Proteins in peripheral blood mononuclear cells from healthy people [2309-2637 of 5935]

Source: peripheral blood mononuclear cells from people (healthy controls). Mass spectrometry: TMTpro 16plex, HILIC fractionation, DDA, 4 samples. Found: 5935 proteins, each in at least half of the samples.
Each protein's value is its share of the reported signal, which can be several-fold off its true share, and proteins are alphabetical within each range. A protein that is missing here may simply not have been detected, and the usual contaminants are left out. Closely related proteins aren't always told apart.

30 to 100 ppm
A2M (Alpha-2-macroglobulin); ABCD3 (ATP-binding cassette sub-family D member 3); ABCF2 (ATP-binding cassette sub-family F member 2); ABHD16A (Phosphatidylserine lipase ABHD16A); ABLIM1 (Actin-binding LIM protein 1); ABRAXAS2 (BRISC complex subunit Abraxas 2); ACOT13 (Acyl-coenzyme A thioesterase 13); ACOT9 (Acyl-coenzyme A thioesterase 9, mitochondrial); ACOX1 (Peroxisomal acyl-coenzyme A oxidase 1); ACP1 (Low molecular weight phosphotyrosine protein phosphatase); ACSS2 (Acetyl-coenzyme A synthetase, cytoplasmic); AGPAT3 (1-acyl-sn-glycerol-3-phosphate acyltransferase gamma); AKT2 (RAC-beta serine/threonine-protein kinase); ALDH1B1 (Aldehyde dehydrogenase X, mitochondrial); ALDH3B1 (Aldehyde dehydrogenase family 3 member B1); ANO10 (Anoctamin-10); AP2A2 (AP-2 complex subunit alpha-2).
AP3S1 (AP-3 complex subunit sigma-1); APOA1 (Apolipoprotein A-I); APOL3 (Apolipoprotein L3); APPL2 (DCC-interacting protein 13-beta); ARHGAP26 (Rho GTPase-activating protein 26); ARL8B (ADP-ribosylation factor-like protein 8B); ARMC1 (Armadillo repeat-containing protein 1); ARMC6 (Armadillo repeat-containing protein 6); BABAM1 (BRISC and BRCA1-A complex member 1); BAG5 (BAG family molecular chaperone regulator 5); BAZ1A (Bromodomain adjacent to zinc finger domain protein 1A); BCAP29 (B-cell receptor-associated protein 29); BCAT2 (Branched-chain-amino-acid aminotransferase, mitochondrial); BMS1 (Ribosome biogenesis protein BMS1 homolog); BRD2 (Bromodomain-containing protein 2); BRI3BP (BRI3-binding protein); BST2 (Bone marrow stromal antigen 2).
BTAF1 (TATA-binding protein-associated factor 172); BTN3A3 (Butyrophilin subfamily 3 member A3); C19orf53 (Leydig cell tumor 10 kDa protein homolog); C1QBP (Complement component 1 Q subcomponent-binding protein, mitochondrial); C2CD5 (C2 domain-containing protein 5); C4B/C4A (Complement C4-B); CA5B (Carbonic anhydrase 5B, mitochondrial); CAPN7 (Calpain-7); CARM1 (Histone-arginine methyltransferase CARM1); CASP8 (Caspase-8); CCDC50 (Coiled-coil domain-containing protein 50); CCDC88C (Protein Daple); CCDC9 (Coiled-coil domain-containing protein 9); CD44 (CD44 antigen); CD46 (Membrane cofactor protein); CD81 (CD81 antigen); CEMIP2 (Cell surface hyaluronidase CEMIP2).
CENPC (Centromere protein C); CEP250 (Centrosome-associated protein CEP250); CFAP100 (Cilia- and flagella-associated protein 100); CHID1 (Chitinase domain-containing protein 1); CHKB (Choline/ethanolamine kinase); CHMP2A (Charged multivesicular body protein 2a); CHUK (Inhibitor of nuclear factor kappa-B kinase subunit alpha); CLC (Galectin-10); CLIC4 (Chloride intracellular channel protein 4); CMPK1 (UMP-CMP kinase); CNST (Consortin); COMMD7 (COMM domain-containing protein 7); COQ5 (2-methoxy-6-polyprenyl-1,4-benzoquinol methylase, mitochondrial); CPSF7 (Cleavage and polyadenylation specificity factor subunit 7); CRAT (Carnitine O-acetyltransferase); CRIP1 (Cysteine-rich protein 1); CRIP2 (Cysteine-rich protein 2).
CROCC (Rootletin); CRYZL1 (Quinone oxidoreductase-like protein 1); CTBP2 (C-terminal-binding protein 2); CTBS (Di-N-acetylchitobiase); CTPS1 (CTP synthase 1); CUX1 (Homeobox protein cut-like 1); CWC22 (Pre-mRNA-splicing factor CWC22 homolog); CWC27 (Spliceosome-associated protein CWC27 homolog); CYB5R1 (NADH-cytochrome b5 reductase 1); CYLD (Ubiquitin carboxyl-terminal hydrolase CYLD); DAGLB (Diacylglycerol lipase-beta); DAPP1 (Dual adapter for phosphotyrosine and 3-phosphotyrosine and 3-phosphoinositide); DBI (Acyl-CoA-binding protein); DBR1 (Lariat debranching enzyme); DCAF1 (DDB1- and CUL4-associated factor 1); DCUN1D1 (DCN1-like protein 1); DDX41 (Probable ATP-dependent RNA helicase DDX41).
DENND1C (DENN domain-containing protein 1C); DGLUCY (D-glutamate cyclase, mitochondrial); DHX16 (Pre-mRNA-splicing factor ATP-dependent RNA helicase DHX16); DHX30 (ATP-dependent RNA helicase DHX30); DHX38 (Pre-mRNA-splicing factor ATP-dependent RNA helicase PRP16); DLG1 (Disks large homolog 1); DMAP1 (DNA methyltransferase 1-associated protein 1); DNAJC11 (DnaJ homolog subfamily C member 11); DNAJC2 (DnaJ homolog subfamily C member 2); DNPH1 (5-hydroxymethyl-dUMP N-hydrolase); DRG2 (Developmentally-regulated GTP-binding protein 2); DSTN (Destrin); DYNLL2 (Dynein light chain 2, cytoplasmic); DYNLRB1/DYNLRB2 (Dynein light chain roadblock-type 1); EEF1E1 (Eukaryotic translation elongation factor 1 epsilon-1); EIF3M (Eukaryotic translation initiation factor 3 subunit M); EIF4E (Eukaryotic translation initiation factor 4E).
ELP1 (Elongator complex protein 1); EP300 (Histone acetyltransferase p300); EP400 (E1A-binding protein p400); EPHX1 (Epoxide hydrolase 1); ERGIC1 (Endoplasmic reticulum-Golgi intermediate compartment protein 1); ETS1 (Protein C-ets-1); EWSR1 (RNA-binding protein EWS); EXOC7 (Exocyst complex component 7); EXOC8 (Exocyst complex component 8); FAM50A/FAM50B (Protein FAM50A); FAM98A (Protein FAM98A); FBLN1 (Fibulin-1); FCN1 (Ficolin-1); FGFR1OP2 (FGFR1 oncogene partner 2); FGL2 (Fibroleukin); FKBP1A (Peptidyl-prolyl cis-trans isomerase FKBP1A); FLI1 (Friend leukemia integration 1 transcription factor).
FTO (Alpha-ketoglutarate-dependent dioxygenase FTO); FXN (Frataxin, mitochondrial); FYN (Tyrosine-protein kinase Fyn); FYTTD1 (UAP56-interacting factor); GAR1 (H/ACA ribonucleoprotein complex subunit 1); GATAD2A (Transcriptional repressor p66-alpha); GCA (Grancalcin); GGA1 (ADP-ribosylation factor-binding protein GGA1); GHDC (GH3 domain-containing protein); GMDS (GDP-mannose 4,6 dehydratase); GNL1 (Guanine nucleotide-binding protein-like 1); GOLGA4 (Golgin subfamily A member 4); GP1BB (Platelet glycoprotein Ib beta chain); GSTK1 (Glutathione S-transferase kappa 1); GTPBP4 (GTP-binding protein 4); H1-1 (Histone H1.1); HCK (Tyrosine-protein kinase HCK).
HDAC2 (Histone deacetylase 2); HDHD5 (Haloacid dehalogenase-like hydrolase domain-containing 5); HECTD1 (E3 ubiquitin-protein ligase HECTD1); HNRNPLL (Heterogeneous nuclear ribonucleoprotein L-like); HPF1 (Histone PARylation factor 1); HS1BP3 (HCLS1-binding protein 3); HTRA2 (Serine protease HTRA2, mitochondrial); IFIT5 (Interferon-induced protein with tetratricopeptide repeats 5); INTS3 (Integrator complex subunit 3); IPO9 (Importin-9); IRF9 (Interferon regulatory factor 9); LAIR1 (Leukocyte-associated immunoglobulin-like receptor 1); LAMTOR2 (Ragulator complex protein LAMTOR2); LANCL1 (Glutathione S-transferase LANCL1); LIMD1 (LIM domain-containing protein 1); LRRC8C (Volume-regulated anion channel subunit LRRC8C); LSM12 (Protein LSM12).
MAP3K5 (Mitogen-activated protein kinase kinase kinase 5); MAP7D1 (MAP7 domain-containing protein 1); MAPK14 (Mitogen-activated protein kinase 14); MBD1 (Methyl-CpG-binding domain protein 1); MBOAT7 (Membrane-bound acylglycerophosphatidylinositol O-acyltransferase MBOAT7); MCM5 (DNA replication licensing factor MCM5); MCMBP (Mini-chromosome maintenance complex-binding protein); METAP2 (Methionine aminopeptidase 2); MIOS (GATOR2 complex protein MIOS); MOB3A (MOB kinase activator 3A); MORC3 (MORC family CW-type zinc finger protein 3); MRPS10 (Small ribosomal subunit protein uS10m); MRPS22 (Small ribosomal subunit protein mS22); MRPS5 (Small ribosomal subunit protein uS5m); MRPS7 (Small ribosomal subunit protein uS7m); MTA1 (Metastasis-associated protein MTA1); MTX2 (Metaxin-2).
MVD (Diphosphomevalonate decarboxylase); MYD88 (Myeloid differentiation primary response protein MyD88); NADK (NAD kinase); NBN (Nibrin); NCKAP1 (Nck-associated protein 1); NDUFA2 (NADH dehydrogenase [ubiquinone] 1 alpha subcomplex subunit 2); NDUFA6 (NADH dehydrogenase [ubiquinone] 1 alpha subcomplex subunit 6); NDUFB10 (NADH dehydrogenase [ubiquinone] 1 beta subcomplex subunit 10); NDUFB4 (NADH dehydrogenase [ubiquinone] 1 beta subcomplex subunit 4); NHEJ1 (Non-homologous end-joining factor 1); NHSL2 (NHS-like protein 2); NIF3L1 (NIF3-like protein 1); NIFK (MKI67 FHA domain-interacting nucleolar phosphoprotein); NLRC4 (NLR family CARD domain-containing protein 4); NLRX1 (NLR family member X1); NOC2L (Nucleolar complex protein 2 homolog); NOC3L (Nucleolar complex protein 3 homolog).
NT5C (5'(3')-deoxyribonucleotidase, cytosolic type); NT5C2 (Cytosolic purine 5'-nucleotidase); NUP85 (Nuclear pore complex protein Nup85); OARD1 (ADP-ribose glycohydrolase OARD1); OLFM4 (Olfactomedin-4); ORAI1 (Calcium release-activated calcium channel protein 1); OSGEP (tRNA N6-adenosine threonylcarbamoyltransferase); OTULIN (Ubiquitin thioesterase otulin); OXR1 (Oxidation resistance protein 1); PAK1IP1 (p21-activated protein kinase-interacting protein 1); PALM2AKAP2 (PALM2-AKAP2 fusion protein); PARP4 (Protein mono-ADP-ribosyltransferase PARP4); PCM1 (Pericentriolar material 1 protein); PDP1 ([Pyruvate dehydrogenase [acetyl-transferring]]-phosphatase 1, mitochondrial); PELP1 (Proline-, glutamic acid- and leucine-rich protein 1); PGGT1B (Geranylgeranyl transferase type-1 subunit beta); PHIP (PH-interacting protein).
PHYKPL (5-phosphohydroxy-L-lysine phospho-lyase); PIK3R4 (Phosphoinositide 3-kinase regulatory subunit 4); PLBD1 (Phospholipase B-like 1); PLEKHF2 (Pleckstrin homology domain-containing family F member 2); PLOD3 (Multifunctional procollagen lysine hydroxylase and glycosyltransferase LH3); POLR2G (DNA-directed RNA polymerase II subunit RPB7); POLR2H (DNA-directed RNA polymerases I, II, and III subunit RPABC3); PPA2 (Inorganic pyrophosphatase 2, mitochondrial); PPIP5K2 (Inositol hexakisphosphate and diphosphoinositol-pentakisphosphate kinase 2); PPP2CA (Serine/threonine-protein phosphatase 2A catalytic subunit alpha isoform); PPP2R5A (Serine/threonine-protein phosphatase 2A 56 kDa regulatory subunit alpha isoform); PPP5C (Serine/threonine-protein phosphatase 5); PRDX4 (Peroxiredoxin-4); PRKCH (Protein kinase C eta type); PROS1 (Vitamin K-dependent protein S); PRUNE1 (Exopolyphosphatase PRUNE1); PSMD14 (26S proteasome non-ATPase regulatory subunit 14).
PSME3 (Proteasome activator complex subunit 3); PTBP3 (Polypyrimidine tract-binding protein 3); PTRH2 (Peptidyl-tRNA hydrolase 2, mitochondrial); PUM1 (Pumilio homolog 1); PUS1 (Pseudouridylate synthase 1 homolog); PYHIN1 (Pyrin and HIN domain-containing protein 1); PYM1 (Partner of Y14 and mago); RAB5B (Ras-related protein Rab-5B); RAB9A (Ras-related protein Rab-9A); RABEP2 (Rab GTPase-binding effector protein 2); RAPGEF6 (Rap guanine nucleotide exchange factor 6); RASSF5 (Ras association domain-containing protein 5); RB1 (Retinoblastoma-associated protein); RBL2 (Retinoblastoma-like protein 2); RBM28 (RNA-binding protein 28); RCC1 (Regulator of chromosome condensation); RDH14 (Retinol dehydrogenase 14).
RER1 (Protein RER1); RFC1 (Replication factor C subunit 1); RIC8A (Chaperone Ric-8A); RIOX2 (Ribosomal oxygenase 2); RMDN1 (Regulator of microtubule dynamics protein 1); RNASEL (2-5A-dependent ribonuclease); RP2 (Protein XRP2); RPF2 (Ribosome production factor 2 homolog); RPL19 (Large ribosomal subunit protein eL19); RPL38 (Large ribosomal subunit protein eL38); RPS24 (Small ribosomal subunit protein eS24); RPS28 (Small ribosomal subunit protein eS28); RPS5 (Small ribosomal subunit protein uS7); RRP1 (Ribosomal RNA processing protein 1 homolog A); RRP1B (Ribosomal RNA processing protein 1 homolog B); SAMD9L (Sterile alpha motif domain-containing protein 9-like); SAP30BP (SAP30-binding protein).
SATB1 (DNA-binding protein SATB1); SBDS (Ribosome maturation protein SBDS); SCLY (Selenocysteine lyase); SEC11A (Signal peptidase complex catalytic subunit SEC11A); SEC61B (Protein transport protein Sec61 subunit beta); SEL1L (Protein sel-1 homolog 1); SETX (Probable helicase senataxin); SFSWAP (Splicing factor, suppressor of white-apricot homolog); SH3GL1 (Endophilin-A2); SHMT1 (Serine hydroxymethyltransferase, cytosolic); SHOC2 (Leucine-rich repeat protein SHOC-2); SLC25A22 (Mitochondrial glutamate carrier 1); SMARCA4 (SWI/SNF-related matrix-associated actin-dependent regulator of chromatin subfamily A member 4); SMC6 (Structural maintenance of chromosomes protein 6); SNRPG/SNRPGP15 (Small nuclear ribonucleoprotein G); SNU13 (NHP2-like protein 1); SNX9 (Sorting nexin-9).
SORD (Sorbitol dehydrogenase); SPAG7 (Sperm-associated antigen 7); SPCS3 (Signal peptidase complex subunit 3); SRPK2 (SRSF protein kinase 2); SRSF4 (Serine/arginine-rich splicing factor 4); SSR3 (Translocon-associated protein subunit gamma); STAT2 (Signal transducer and activator of transcription 2); STK38L (Serine/threonine-protein kinase 38-like); STRIP1 (Striatin-interacting protein 1); STX18 (Syntaxin-18); STXBP3 (Syntaxin-binding protein 3); SYAP1 (Synapse-associated protein 1); TACC3 (Transforming acidic coiled-coil-containing protein 3); TAF4 (Transcription initiation factor TFIID subunit 4); TASOR (Protein TASOR); TBC1D22A (TBC1 domain family member 22A); TBL3 (Transducin beta-like protein 3).
TLN2 (Talin-2); TMEM30A (Cell cycle control protein 50A); TMF1 (TATA element modulatory factor); TMX2 (Thioredoxin-related transmembrane protein 2); TNFAIP2 (Tumor necrosis factor alpha-induced protein 2); TNIK (TRAF2 and NCK-interacting protein kinase); TOR4A (Torsin-4A); TPMT (Thiopurine S-methyltransferase); TRA2A (Transformer-2 protein homolog alpha); TRAC/TRA (T cell receptor alpha chain constant); TRANK1 (TPR and ankyrin repeat-containing protein 1); TRIM22 (E3 ubiquitin-protein ligase TRIM22); TUBGCP3 (Gamma-tubulin complex component 3); TWF1 (Twinfilin-1); TXNIP (Thioredoxin-interacting protein); UAP1L1 (UDP-N-acetylhexosamine pyrophosphorylase-like protein 1); UBA5 (Ubiquitin-like modifier-activating enzyme 5).
UBE4A (Ubiquitin conjugation factor E4 A); UBR5 (E3 ubiquitin-protein ligase UBR5); UBXN7 (UBX domain-containing protein 7); UFC1 (Ubiquitin-fold modifier-conjugating enzyme 1); UPF2 (Regulator of nonsense transcripts 2); USP25 (Ubiquitin carboxyl-terminal hydrolase 25); UTP15 (U3 small nucleolar RNA-associated protein 15 homolog); UTP20 (Small subunit processome component 20 homolog); VAMP2 (Vesicle-associated membrane protein 2); VIPAS39 (Spermatogenesis-defective protein 39 homolog); VPS45 (Vacuolar protein sorting-associated protein 45); VPS51 (Vacuolar protein sorting-associated protein 51 homolog); WDR12 (Ribosome biogenesis protein WDR12); WDR36 (WD repeat-containing protein 36); WDR70 (WD repeat-containing protein 70); WDR91 (WD repeat-containing protein 91); WTAP (Pre-mRNA-splicing regulator WTAP).
XAB2 (Pre-mRNA-splicing factor SYF1); XRCC1 (DNA repair protein XRCC1); YARS2 (Tyrosine--tRNA ligase, mitochondrial); ZC3H13 (Zinc finger CCCH domain-containing protein 13); ZNF326 (DBIRD complex subunit ZNF326); ZNF622 (Cytoplasmic 60S subunit biogenesis factor ZNF622).